AP2B1 (AP complex subunit beta), Canis lupus

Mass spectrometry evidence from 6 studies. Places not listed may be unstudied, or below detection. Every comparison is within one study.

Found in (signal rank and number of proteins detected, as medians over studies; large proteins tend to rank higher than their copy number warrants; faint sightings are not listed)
endothelial colony-forming cells — rank 810 of 7200 (1 study)
MDCK cells (Canis lupus familiaris with Influenza A virus) — rank 670 of 1300 (1 study)
SI-6 cells (Canis lupus familiaris with Influenza A virus) — rank 720 of 1300 (1 study)
mammary tumor — rank 920 of 2000 (1 study)

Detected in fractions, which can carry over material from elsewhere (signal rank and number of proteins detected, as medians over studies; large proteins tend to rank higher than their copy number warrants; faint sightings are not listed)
dog uterine stromal cells, extracellular vesicles — rank 310 of 2200 (1 study)
adipose-derived mesenchymal stem cells, culture medium — rank 180 of 770 (1 study)
cecum, mucus — rank 470 of 2700 (1 study)
ileum, mucus — rank 500 of 3100 (1 study)
distal colon, mucus — rank 550 of 3600 (1 study)
duodenum, mucus — rank 540 of 3300 (1 study)
jejunum, mucus — rank 580 of 3500 (1 study)
proximal colon, mucus — rank 650 of 3200 (1 study)